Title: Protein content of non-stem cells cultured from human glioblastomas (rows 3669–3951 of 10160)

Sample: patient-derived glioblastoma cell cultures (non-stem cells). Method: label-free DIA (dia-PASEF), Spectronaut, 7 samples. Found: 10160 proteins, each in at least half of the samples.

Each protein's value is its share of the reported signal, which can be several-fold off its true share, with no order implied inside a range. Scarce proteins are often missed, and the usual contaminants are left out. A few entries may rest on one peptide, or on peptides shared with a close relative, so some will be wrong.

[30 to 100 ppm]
ABR (Active breakpoint cluster region-related protein)
ACTG2 (Actin, gamma-enteric smooth muscle)
AGRN (Agrin)
AHCTF1 (Protein ELYS)
AKT2 (RAC-beta serine/threonine-protein kinase)
ANAPC1 (Anaphase-promoting complex subunit 1)
ANKDD1B (Ankyrin repeat and death domain-containing protein 1B)
ANKRD36 (Ankyrin repeat domain-containing protein 36A)
ANKRD52 (Serine/threonine-protein phosphatase 6 regulatory ankyrin repeat subunit C)
AP4E1 (AP-4 complex subunit epsilon-1)
APOOL (MICOS complex subunit MIC27)
ARHGAP29 (Rho GTPase-activating protein 29)
B4GALT1 (Beta-1,4-galactosyltransferase 1)
BIRC6 (Dual E2 ubiquitin-conjugating enzyme/E3 ubiquitin-protein ligase BIRC6)
BMP2K (BMP-2-inducible protein kinase)
BORCS6 (BLOC-1-related complex subunit 6)
BTN3A3 (Butyrophilin subfamily 3 member A3)
C11orf98 (Uncharacterized protein C11orf98)
CACNA2D1 (Voltage-dependent calcium channel subunit alpha-2/delta-1)
CAMK1 (Calcium/calmodulin-dependent protein kinase type 1)
CDKN2A (Cyclin-dependent kinase inhibitor 2A)
CELF1 (CUGBP Elav-like family member 1)
CENPE (Centromere-associated protein E)
CFAP36 (Cilia- and flagella-associated protein 36)
CHMP4A (Charged multivesicular body protein 4a)
CHMP7 (Charged multivesicular body protein 7)
COL14A1 (Collagen alpha-1(XIV) chain)
COX7B (Cytochrome c oxidase subunit 7B, mitochondrial)
CRABP1 (Cellular retinoic acid-binding protein 1)
CRBN (Protein cereblon)
CRELD1 (Protein disulfide isomerase CRELD1)
CRMP1 (Dihydropyrimidinase-related protein 1)
CTSZ (Cathepsin Z)
CUEDC1 (CUE domain-containing protein 1)
CYBRD1 (Plasma membrane ascorbate-dependent reductase CYBRD1)
CYLD (Ubiquitin carboxyl-terminal hydrolase CYLD)
DDR2 (Discoidin domain-containing receptor 2)
DDX39A (ATP-dependent RNA helicase DDX39A)
DENND5A (DENN domain-containing protein 5A)
DENR (Density-regulated protein)
DHX16 (Pre-mRNA-splicing factor ATP-dependent RNA helicase DHX16)
DOCK5 (Dedicator of cytokinesis protein 5)
DPY19L2 (Probable C-mannosyltransferase DPY19L2)
ECI1 (Enoyl-CoA delta isomerase 1, mitochondrial)
EDC3 (Enhancer of mRNA-decapping protein 3)
EFEMP1 (EGF-containing fibulin-like extracellular matrix protein 1)
EHHADH (Peroxisomal bifunctional enzyme)
EMG1 (Ribosomal RNA small subunit methyltransferase NEP1)
EPM2AIP1 (EPM2A-interacting protein 1)
FAM3A (Protein FAM3A)
FASTKD2 (FAST kinase domain-containing protein 2, mitochondrial)
FBXL8 (F-box/LRR-repeat protein 8)
FBXO3 (F-box only protein 3)
FCHO2 (F-BAR domain only protein 2)
FLOT2 (Flotillin-2)
FYTTD1 (UAP56-interacting factor)
GALNT7 (N-acetylgalactosaminyltransferase 7)
GDAP2 (Ganglioside-induced differentiation-associated protein 2)
GOSR1 (Golgi SNAP receptor complex member 1)
GPAA1 (GPI-anchor transamidase component GPAA1)
GPAT4 (Glycerol-3-phosphate acyltransferase 4)
GRB7 (Growth factor receptor-bound protein 7)
GTPBP4 (GTP-binding protein 4)
HEATR6 (HEAT repeat-containing protein 6)
HOOK2 (Protein Hook homolog 2)
HPS5 (BLOC-2 complex member HPS5)
IFT27 (Intraflagellar transport protein 27 homolog)
INTS13 (Integrator complex subunit 13)
IRF3 (Interferon regulatory factor 3)
ISCA1 (Iron-sulfur cluster assembly 1 homolog, mitochondrial)
LDLRAP1 (Low density lipoprotein receptor adapter protein 1)
LHPP (Phospholysine phosphohistidine inorganic pyrophosphate phosphatase)
LIG3 (DNA ligase 3)
LRCH4 (Leucine-rich repeat and calponin homology domain-containing protein 4)
LY96 (Lymphocyte antigen 96)
MAPK14 (Mitogen-activated protein kinase 14)
MCMBP (Mini-chromosome maintenance complex-binding protein)
MCU (Calcium uniporter protein, mitochondrial)
MED15 (Mediator of RNA polymerase II transcription subunit 15)
MEPCE (7SK snRNA methylphosphate capping enzyme)
MFN2 (Mitofusin-2)
MPG (DNA-3-methyladenine glycosylase)
MRPL17 (Large ribosomal subunit protein bL17m)
MYCBP2 (E3 ubiquitin-protein ligase MYCBP2)
NADK2 (NAD kinase 2, mitochondrial)
NAT1 (Arylamine N-acetyltransferase 1)
NCBP2 (Nuclear cap-binding protein subunit 2)
NCKIPSD (NCK-interacting protein with SH3 domain)
NCS1 (Neuronal calcium sensor 1)
NDUFB1 (NADH dehydrogenase [ubiquinone] 1 beta subcomplex subunit 1)
NFKBIB (NF-kappa-B inhibitor beta)
NT5DC2 (5'-nucleotidase domain-containing protein 2)
NUDT18 (8-oxo-dGDP phosphatase NUDT18)
NUP160 (Nuclear pore complex protein Nup160)
PDE5A (cGMP-specific 3',5'-cyclic phosphodiesterase)
PDS5A (Sister chromatid cohesion protein PDS5 homolog A)
PGK2 (Phosphoglycerate kinase 2)
PGP (Glycerol-3-phosphate phosphatase)
PIGQ (Phosphatidylinositol N-acetylglucosaminyltransferase subunit Q)
PIGU (GPI-anchor transamidase component PIGU)
PITHD1 (PITH domain-containing protein 1)
PKP4 (Plakophilin-4)
POLR2M (DNA-directed RNA polymerase II subunit GRINL1A)
POP1 (Ribonucleases P/MRP protein subunit POP1)
PPIF (Peptidyl-prolyl cis-trans isomerase F, mitochondrial)
PPM1H (Protein phosphatase 1H)
PPP4R3A (Serine/threonine-protein phosphatase 4 regulatory subunit 3A)
PRPF3 (U4/U6 small nuclear ribonucleoprotein Prp3)
PTPRG (Receptor-type tyrosine-protein phosphatase gamma)
PUM1 (Pumilio homolog 1)
RAB11FIP5 (Rab11 family-interacting protein 5)
RABAC1 (Prenylated Rab acceptor protein 1)
RABEP1 (Rab GTPase-binding effector protein 1)
RBM10 (RNA-binding protein 10)
RDH14 (Retinol dehydrogenase 14)
RNF181 (E3 ubiquitin-protein ligase RNF181)
RNF20 (E3 ubiquitin-protein ligase BRE1A)
RPE (Ribulose-phosphate 3-epimerase)
RPRD1A (Regulation of nuclear pre-mRNA domain-containing protein 1A)
RRP12 (RRP12-like protein)
SAAL1 (Protein SAAL1)
SEH1L (Nucleoporin SEH1)
SIN3B (Paired amphipathic helix protein Sin3b)
SIPA1L3 (Signal-induced proliferation-associated 1-like protein 3)
SLC35E1 (Solute carrier family 35 member E1)
SLC9A7 (Sodium/hydrogen exchanger 7)
SNRNP27 (U4/U6.U5 small nuclear ribonucleoprotein 27 kDa protein)
STK38L (Serine/threonine-protein kinase 38-like)
STX10 (Syntaxin-10)
SYNPO2 (Synaptopodin-2)
TARBP1 (tRNA (guanosine(18)-2'-O)-methyltransferase TARBP1)
TCIRG1 (V-type proton ATPase 116 kDa subunit a 3)
TK1 (Thymidine kinase, cytosolic)
TMEM106B (Transmembrane protein 106B)
TMEM14C (Transmembrane protein 14C)
TMEM222 (Transmembrane protein 222)
TMOD1 (Tropomodulin-1)
TRA2A (Transformer-2 protein homolog alpha)
TRAPPC1 (Trafficking protein particle complex subunit 1)
TRAPPC8 (Trafficking protein particle complex subunit 8)
TRIL (TLR4 interactor with leucine rich repeats)
TRIM3 (Tripartite motif-containing protein 3)
TRIM56 (E3 ubiquitin-protein ligase TRIM56)
TTPAL (Alpha-tocopherol transfer protein-like)
TUBG1 (Tubulin gamma-1 chain)
TUBGCP3 (Gamma-tubulin complex component 3)
UBAC2 (Ubiquitin-associated domain-containing protein 2)
UNC13B (Protein unc-13 homolog B)
USP24 (Ubiquitin carboxyl-terminal hydrolase 24)
VAMP7 (Vesicle-associated membrane protein 7)
VWA5A (von Willebrand factor A domain-containing protein 5A)
WDR33 (pre-mRNA 3' end processing protein WDR33)
XAB2 (Pre-mRNA-splicing factor SYF1)
YAP1 (Transcriptional coactivator YAP1)
ZSWIM8 (Zinc finger SWIM domain-containing protein 8)

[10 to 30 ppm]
AARS2 (Alanine--tRNA ligase, mitochondrial)
ACADSB (Short/branched chain specific acyl-CoA dehydrogenase, mitochondrial)
ADIPOR1 (Adiponectin receptor protein 1)
AKAP9 (A-kinase anchor protein 9)
ALKBH8 (tRNA (carboxymethyluridine(34)-5-O)-methyltransferase ALKBH8)
ANKLE2 (Ankyrin repeat and LEM domain-containing protein 2)
ARMC1 (Armadillo repeat-containing protein 1)
ARMC8 (Armadillo repeat-containing protein 8)
ATP6AP1 (V-type proton ATPase subunit S1)
ATRAID (All-trans retinoic acid-induced differentiation factor)
BCAS1 (Breast carcinoma-amplified sequence 1)
BCR (Breakpoint cluster region protein)
BIN1 (Myc box-dependent-interacting protein 1)
C2orf69 (Mitochondrial protein C2orf69)
CCDC90B (Coiled-coil domain-containing protein 90B, mitochondrial)
CCDC91 (Coiled-coil domain-containing protein 91)
CCDC92 (Coiled-coil domain-containing protein 92)
CDC73 (Parafibromin)
CELF2 (CUGBP Elav-like family member 2)
CERCAM (Inactive glycosyltransferase 25 family member 3)
COG6 (Conserved oligomeric Golgi complex subunit 6)
COMMD1 (COMM domain-containing protein 1)
COX7A1 (Cytochrome c oxidase subunit 7A1, mitochondrial)
CPSF1 (Cleavage and polyadenylation specificity factor subunit 1)
CPSF2 (Cleavage and polyadenylation specificity factor subunit 2)
CRLF3 (Cytokine receptor-like factor 3)
CSGALNACT2 (Chondroitin sulfate N-acetylgalactosaminyltransferase 2)
CSNK1D (Casein kinase I isoform delta)
CTBP2 (C-terminal-binding protein 2)
CTDP1 (RNA polymerase II subunit A C-terminal domain phosphatase)
CTSK (Cathepsin K)
DCTD (Deoxycytidylate deaminase)
DENND4C (DENN domain-containing protein 4C)
DHRS1 (Dehydrogenase/reductase SDR family member 1)
DNM1 (Dynamin-1)
DPY19L3 (Protein C-mannosyl-transferase DPY19L3)
DRAP1 (Dr1-associated corepressor)
ELP5 (Elongator complex protein 5)
FADS2 (Acyl-CoA 6-desaturase)
FAF1 (FAS-associated factor 1)
FMR1 (Fragile X messenger ribonucleoprotein 1)
GPKOW (G-patch domain and KOW motifs-containing protein)
GSK3A (Glycogen synthase kinase-3 alpha)
GSTT1 (Glutathione S-transferase theta-1)
H1-0 (Histone H1.0)
HARS2 (Histidine--tRNA ligase, mitochondrial)
HEATR5A (HEAT repeat-containing protein 5A)
HGH1 (Protein HGH1 homolog)
HOMER3 (Homer protein homolog 3)
IFITM2 (Interferon-induced transmembrane protein 2)
IPO11 (Importin-11)
ISOC1 (Isochorismatase domain-containing protein 1)
KIF1B (Kinesin-like protein KIF1B)
KIF3A (Kinesin-like protein KIF3A)
KPNA1 (Importin subunit alpha-5)
LMBR1 (Limb region 1 protein homolog)
LONP2 (Lon protease homolog 2, peroxisomal)
LOXL3 (Lysyl oxidase homolog 3)
LRRC8A (Volume-regulated anion channel subunit LRRC8A)
MARVELD1 (MARVEL domain-containing protein 1)
MCTP1 (Multiple C2 and transmembrane domain-containing protein 1)
MED23 (Mediator of RNA polymerase II transcription subunit 23)
MIA2 (Melanoma inhibitory activity protein 2)
MLLT11 (Protein AF1q)
MLST8 (Target of rapamycin complex subunit LST8)
MRPL21 (Large ribosomal subunit protein bL21m)
MRPS28 (Small ribosomal subunit protein bS1m)
MTHFD2 (Bifunctional methylenetetrahydrofolate dehydrogenase/cyclohydrolase, mitochondrial)
NBEAL1 (Neurobeachin-like protein 1)
NDUFB5 (NADH dehydrogenase [ubiquinone] 1 beta subcomplex subunit 5, mitochondrial)
NEDD1 (Protein NEDD1)
NGEF (Ephexin-1)
NT5C1A (Cytosolic 5'-nucleotidase 1A)
PARP9 (Protein mono-ADP-ribosyltransferase PARP9)
PDCD1LG2 (Programmed cell death 1 ligand 2)
PDE6D (Retinal rod rhodopsin-sensitive cGMP 3',5'-cyclic phosphodiesterase subunit delta)
PIH1D1 (PIH1 domain-containing protein 1)
PIP4K2A (Phosphatidylinositol 5-phosphate 4-kinase type-2 alpha)
PIPOX (Peroxisomal sarcosine oxidase)
PKD2 (Polycystin-2)
PLCH1 (1-phosphatidylinositol 4,5-bisphosphate phosphodiesterase eta-1)
POLR1G (DNA-directed RNA polymerase I subunit RPA34)
PPP4R1 (Serine/threonine-protein phosphatase 4 regulatory subunit 1)
PRDM2 (PR domain zinc finger protein 2)
PRNP (Major prion protein)
PRPF38B (Pre-mRNA-splicing factor 38B)
PSMB10 (Proteasome subunit beta type-10)
PSME4 (Proteasome activator complex subunit 4)
QTRT2 (Queuine tRNA-ribosyltransferase accessory subunit 2)
RABEPK (Rab9 effector protein with kelch motifs)
RAMAC (RNA guanine-N7 methyltransferase activating subunit)
RBFOX2 (RNA binding protein fox-1 homolog 2)
RBMS3 (RNA-binding motif, single-stranded-interacting protein 3)
RCC1L (RCC1-like G exchanging factor-like protein)
RGPD5 (RANBP2-like and GRIP domain-containing protein 5/6)
RRP8 (Ribosomal RNA-processing protein 8)
SDF2L1 (Stromal cell-derived factor 2-like protein 1)
SLC36A1 (Proton-coupled amino acid transporter 1)
SLC37A3 (Sugar phosphate exchanger 3)
SLC39A1 (Zinc transporter ZIP1)
SLC9A1 (Sodium/hydrogen exchanger 1)
SMG8 (Nonsense-mediated mRNA decay factor SMG8)
SPR (Sepiapterin reductase)
SYNRG (Synergin gamma)
TCHP (Trichoplein keratin filament-binding protein)
TFB2M (Dimethyladenosine transferase 2, mitochondrial)
THOC2 (THO complex subunit 2)
TIMM9 (Mitochondrial import inner membrane translocase subunit Tim9)
TMEM132B (Transmembrane protein 132B)
TMEM160 (Transmembrane protein 160)
TMUB1 (Transmembrane and ubiquitin-like domain-containing protein 1)
TOR1B (Torsin-1B)
TPD52L1 (Tumor protein D53)
TRAPPC6B (Trafficking protein particle complex subunit 6B)
TRMT2A (tRNA (uracil-5-)-methyltransferase homolog A)
TRNT1 (CCA tRNA nucleotidyltransferase 1, mitochondrial)
TSPAN9 (Tetraspanin-9)
TSSC4 (U5 small nuclear ribonucleoprotein TSSC4)
UBAC1 (Ubiquitin-associated domain-containing protein 1)
UBR7 (Putative E3 ubiquitin-protein ligase UBR7)
VPS36 (Vacuolar protein-sorting-associated protein 36)
VPS37B (Vacuolar protein sorting-associated protein 37B)
VPS52 (Vacuolar protein sorting-associated protein 52 homolog)
WDR5 (WD repeat-containing protein 5)
WDR6 (tRNA (34-2'-O)-methyltransferase regulator WDR6)
XRN1 (5'-3' exoribonuclease 1)
ZCCHC8 (Zinc finger CCHC domain-containing protein 8)
ZNFX1 (NFX1-type zinc finger-containing protein 1)